Title: TG 18:1_22:6_24:6

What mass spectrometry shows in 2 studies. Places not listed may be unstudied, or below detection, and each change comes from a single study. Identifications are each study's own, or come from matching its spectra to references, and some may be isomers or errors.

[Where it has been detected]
- liver (Mus musculus) — 1 study
- blood serum (Mus musculus) — 1 study

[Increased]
- serum of adult male C57BL/6 mice | high-fat diet vs chow diet, both with plain water | 3.8× (n=11)